# Pafah1b1 (Platelet-activating factor acetylhydrolase IB subunit alpha) in Rattus norvegicus

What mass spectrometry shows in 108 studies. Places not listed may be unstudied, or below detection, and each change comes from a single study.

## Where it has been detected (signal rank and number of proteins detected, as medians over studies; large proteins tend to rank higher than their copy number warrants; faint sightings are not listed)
• cultured neuronal cells	#210 of 6300 (1 study)
• spermatocytes	#220 of 4300 (1 study)
• spermatids	#220 of 4200 (1 study)
• frontal cortex	#300 of 5800 (2 studies, 210 to 380)
• medial amygdala	#280 of 4500 (1 study)
• trigeminal ganglion	#290 of 4800 (1 study)
• bone marrow mesenchymal stromal cells	#370 of 7300 (1 study)
• lateral septum	#300 of 3800 (1 study)
• visual cortex	#240 of 1900 (1 study)
• thymus	#360 of 3800 (1 study)
• brain	#350 of 3200 (9 studies, middle half 300 to 430)
• NR8383 macrophages	#230 of 1300 (1 study)
• primitive heart tube	#540 of 7100 (1 study)
• hippocampus	#430 of 4200 (10 studies, middle half 330 to 510)
• cortical neurons	#380 of 3300 (2 studies, 110 to 660)
• heart primordium	#570 of 7200 (1 study)
• Sertoli cells	#450 of 4400 (1 study)
• neurointermediate lobe of pituitary	#580 of 7400 (2 studies, 560 to 600)
• lung	#550 of 5100 (3 studies, 520 to 920)
• INS-1 832/13 cells	#450 of 3200 (1 study)
• spinal cord	#590 of 5500 (4 studies, 240 to 820)
• PC12 cells	#480 of 3600 (3 studies, 160 to 500)
• INS-1E cells	#660 of 6300 (2 studies, 520 to 810)
• testis	#470 of 3000 (4 studies, 340 to 670)
• nucleus accumbens	#680 of 5900 (2 studies, 640 to 720)
• neocortex	#510 of 3300 (1 study)
• medial prefrontal cortex	#600 of 4500 (1 study)
• oligodendrocyte precursor cells	#550 of 3400 (1 study)
• left atrium	#700 of 5600 (1 study)
• NR8383 cells	#580 of 3700 (2 studies, 240 to 910)
• right ventricle	#740 of 5300 (1 study)
• right atrium	#770 of 5700 (1 study)
• astrocytes	#620 of 3700 (1 study)
• cerebellar white matter	#740 of 4900 (1 study)
• left ventricle	#790 of 5400 (1 study)
• cerebellum molecular layer	#830 of 5100 (1 study)
• cerebral cortex	#730 of 3900 (1 study)
• glomerulus	#910 of 6200 (1 study)
• kidney tubules	#1000 of 5900 (1 study)
• spleen	#680 of 2600 (1 study)
• C6 cells	#520 of 1300 (1 study)
• retina	#380 of 690 (1 study)
• spinal dorsal horn	#630 of 1700 (1 study)
• kidney	#990 of 4000 (6 studies, 820 to 1600)
• cardiomyocytes	#930 of 3500 (4 studies, 330 to 1500)
• INS-1 cells	#1100 of 5000 (1 study)
• heart left ventricle	#910 of 3300 (4 studies, 660 to 990)
• colon	#680 of 1800 (1 study)
• heart	#890 of 3100 (12 studies, middle half 760 to 1000)
• cochlea	#730 of 2000 (1 study)
• cardiomyocyte-neuron co-culture	#820 of 2500 (1 study)
• submandibular gland	#1100 of 4700 (1 study)
• skeletal muscle	#860 of 2600 (2 studies, 700 to 1000)
• muscle	#660 of 1400 (1 study)
• heart ventricle	#870 of 2100 (1 study)
• bronchoalveolar lavage fluid	#660 of 1100 (1 study)
• atrial cardiomyocytes	#1300 of 4400 (1 study)
• ependymal cells	#690 of 1100 (1 study)
• liver	#1300 of 3300 (13 studies, middle half 1100 to 1500)
• cardiac fibroblasts	#1200 of 2800 (1 study)
• ovary	#1100 of 2400 (1 study)
• urine	#1100 of 1900 (1 study)
• primary hepatocytes	#1400 of 2200 (1 study)
• prostate	#2000 of 3900 (1 study)
• RCS cells	#1900 of 3400 (1 study)

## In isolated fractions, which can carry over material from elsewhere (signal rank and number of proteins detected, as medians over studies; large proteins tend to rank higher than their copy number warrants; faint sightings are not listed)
• prefrontal cortex, cytosol	#87 of 1200 (2 studies, 86 to 88)
• INS-1E cells, cytoplasm	#220 of 6800 (1 study)
• cultured neurons, membranes	#140 of 2300 (1 study)
• prefrontal cortex, synaptosol	#96 of 850 (1 study)
• frontal cortex, synaptosomes	#290 of 6700 (1 study)
• cultured neuronal cells, culture medium	#230 of 2900 (1 study)
• PC12 cells, culture medium	#180 of 1600 (2 studies, 140 to 210)
• hippocampus, synaptoneurosomes	#330 of 3800 (1 study)
• NR8383 macrophages, culture medium	#130 of 540 (1 study)
• prefrontal cortex, non-synaptic mitochondria	#180 of 960 (1 study)
• spermatids, manchette	#260 of 1700 (1 study)
• prefrontal cortex, synaptosomes	#390 of 1800 (1 study)
• striatum, membranes	#480 of 2400 (1 study)
• hippocampus, synaptosomes	#640 of 2100 (1 study)
• liver, microsomes	#1200 of 5400 (1 study)
• INS-1E cells, nucleus	#1700 of 9300 (1 study)
• INS-1E cells, membranes	#2200 of 9300 (1 study)

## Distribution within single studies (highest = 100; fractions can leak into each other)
• brain 100, testis 64, lung 38, kidney 25, down to liver 16
• testis 100, lung 64, skeletal muscle 54, kidney 50
• brain 100, testis 72, kidney 36, liver 27
• fractions of INS-1E cells: cytoplasm 100, whole 31, nucleus 9, membranes 6

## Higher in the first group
• 7-day myotubes vs undifferentiated myoblasts, in membrane-enriched fraction of rat L6 myoblast cell line differentiated into myotubes: 1.9× (n=3)
• cryoapplication spinal cord injury site vs intact (15 h), in spinal cord of adult Sprague-Dawley rats: 1.5× (n=2)

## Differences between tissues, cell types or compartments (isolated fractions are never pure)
• brain vs liver, in Rattus norvegicus: 3.8× higher (n=3)
• cytoplasm vs total lysate, in Rattus norvegicus INS-1E cells: 2.3× higher (n=3)
• membrane fraction vs total lysate, in Rattus norvegicus INS-1E cells: 6.8× lower (n=3)
• nucleus vs total lysate, in Rattus norvegicus INS-1E cells: 3.5× lower (n=3)
• liver vs brain, in Rattus norvegicus: 6.7× lower (n=8, technical repeats)
• testis vs liver, both fresh frozen, in Rattus norvegicus: 3× higher (n=4)
• testis vs kidney, in Rattus norvegicus: 2.1× higher (n=4)
• testis vs liver, in Rattus norvegicus: 2.5× higher (n=3)